## VBP1 (Prefoldin subunit 3) in Equus caballus

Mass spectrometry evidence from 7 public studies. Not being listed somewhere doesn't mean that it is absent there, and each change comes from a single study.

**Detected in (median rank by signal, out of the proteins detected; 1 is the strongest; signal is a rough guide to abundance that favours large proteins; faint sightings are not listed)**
- myofibroblasts — #880 of 3200 (1 study)
- right ventricle — #1300 of 4600 (1 study)
- left ventricle — #1300 of 3600 (2 studies, 1200 to 1300)
- left atrium — #1200 of 3100 (3 studies, 790 to 1500)
- right atrium — #1400 of 3900 (2 studies, 1300 to 1500)
- articular cartilage — #1300 of 3000 (1 study)
- endometrium — #1200 of 2000 (1 study)
- common digital extensor tendon — #1800 of 3800 (1 study)
- superficial digital flexor tendon — #2000 of 4600 (1 study)
- deep digital flexor tendon — #2100 of 3900 (1 study)